Mus musculus Mknk1, MAP kinase-interacting serine/threonine-protein kinase 1

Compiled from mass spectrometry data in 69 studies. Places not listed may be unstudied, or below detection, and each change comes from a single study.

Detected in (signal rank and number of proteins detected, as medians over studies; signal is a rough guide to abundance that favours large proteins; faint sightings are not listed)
cancer-associated fibroblasts | no. 240 of 5500 (1 study)
pancreas | no. 1800 of 7000 (3 studies, 1600 to 2000)
quadriceps muscle | no. 1700 of 4200 (2 studies, 1400 to 2000)
reticulocytes | no. 1300 of 2500 (1 study)
cultured microglia | no. 2400 of 7000 (1 study)
mast cells | no. 2500 of 6600 (1 study)
microglia | no. 2500 of 6300 (7 studies, 1800 to 4100)
pancreatic epithelial cells | no. 2600 of 5400 (1 study)
BMA3.1A7 cells | no. 2700 of 5500 (1 study)
preosteoclasts | no. 2700 of 5600 (1 study)
splenic red pulp macrophages | no. 3000 of 6400 (1 study)
gastrocnemius muscle | no. 2600 of 4700 (2 studies)
peritoneal macrophages | no. 3200 of 6800 (1 study)
muscle-tendon junction | no. 2300 of 3400 (1 study)
spinal cord macrophages | no. 3700 of 8400 (1 study)
skeletal muscle | no. 2600 of 4200 (4 studies, 1600 to 4900)
bone marrow neutrophils | no. 2600 of 4200 (1 study)
lung neutrophils | no. 2700 of 4200 (1 study)
J774A.1 cells | no. 3200 of 5900 (1 study)
bone marrow-derived macrophages | no. 3300 of 6200 (6 studies, 2300 to 5600)
soleus muscle | no. 3000 of 4800 (1 study)
immortalized bone marrow-derived macrophages | no. 3500 of 6300 (1 study)
cortical GFP-negative cells | no. 3200 of 4700 (1 study)
blood myeloid cells | no. 3700 of 6000 (1 study)
brown adipose tissue | no. 3500 of 5400 (2 studies, 2800 to 4200)
ML-1 cells | no. 4100 of 7100 (1 study)
RAW264.7 cells | no. 3800 of 6200 (1 study)
right ventricle | no. 3500 of 5100 (1 study)
bone marrow | no. 4300 of 7600 (2 studies, 3100 to 5600)
N9 microglia | no. 4000 of 6300 (1 study)
BV-2 cells | no. 4500 of 8100 (1 study)
spleen | no. 4600 of 8300 (5 studies, 2900 to 4800)
IMG microglial cells | no. 4600 of 7700 (2 studies, 4200 to 5100)
MH22a cells | no. 4200 of 6300 (1 study)
liver sinusoidal endothelial cells | no. 4500 of 6500 (1 study)
podocytes | no. 4900 of 7400 (1 study)
gonadal white adipocytes | no. 5100 of 7600 (1 study)
blood progenitor cells | no. 5400 of 8300 (1 study)
liver | no. 5500 of 8600 (3 studies, 3700 to 5600)
glomeruli | no. 5900 of 9700 (1 study)
striatum | no. 6000 of 8800 (1 study)
lung | no. 6300 of 9700 (1 study)

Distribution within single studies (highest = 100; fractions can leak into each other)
microglia 100, cultured microglia 91, BV-2 cells 19

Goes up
cytoplasmic fraction of bone marrow cells from INR leukemic mice co-cultured with bone marrow endothelial cells | Compound 27 Elovl1 inhibitor (5 days) vs vehicle | 1.7-fold (n=3)
mouse EPP2 pancreatic cancer cells with doxycycline-induced Cas9 | Ctu1 knockout vs control, both with 50 nM rapamycin | 1.5-fold (n=5)
heart tissue of mice | heterozygous Chchd10 mutant knock-in vs wild type | 1.5-fold (n=4)
mouse Hepa1-6 hepatoma cells | 6-AN/Cys@ZIF-8 (24 h) vs untreated | 1.5-fold (n=4)
immortalized mouse macrophages with CRISPR MARCKS knockout | LPS (6 h) vs untreated, in MARCKS knockout cells | 1.8-fold (n=3)
left ventricle of adult mice | high-fat diet, L-NAME and chronic hypoxia vs standard chow diet | 1.5-fold (n=5)
liver of mice | liver-specific Lonp1 knockout vs wild type | 3.1-fold (n=3)

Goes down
mouse embryonic fibroblasts with non-phosphorylatable eIF2α (S51A, A/A) | 200 nM halofuginone (5 h) vs untreated, in eIF2α A/A cells | 1.4-fold (n=2)
gastrocnemius muscle of adult male mice | COX10 knockout vs wild type | 1.6-fold (n=3)
immortalized bone-marrow-derived macrophages from mice | Pam3CSK4 (100 ng/mL, 6 h) vs untreated | 2.8-fold (n=3)
immortalized bone-marrow-derived macrophages from mice | extracellular Kdo2-lipid A (1 ng/mL, 24 h) vs untreated | 2.1-fold (n=3)
intestinal epithelial cells isolated from the colon of mice | wild-type Citrobacter rodentium infection vs uninfected | 1.4-fold (n=2)
pancreas of mice | cerulein-induced acute pancreatitis vs sham | 1.8-fold (n=6)
pancreatic islets of female mice | beta-cell Vps41 knockout vs floxed control | 2.5-fold (n=3)

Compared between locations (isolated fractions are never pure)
Mus musculus | pDC vs cDC1 | 2.7-fold higher (n=4)
Mus musculus | pDC vs cDC2 | 2-fold higher (n=4)

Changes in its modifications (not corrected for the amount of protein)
S180 and/or S185 phosphorylation (O08605): mouse Ba/F3 pro-B cells expressing JAK2 V617F | Ybx1 shRNA knockdown vs non-targeting shRNA | 2.3-fold lower (n=4)
S39 phosphorylation (O08605): hippocampus of adult male C57BL/6N mice | pilocarpine-induced status epilepticus vs mock treatment, both 4 h after, diazepam given to both | 1.4-fold lower (n=4)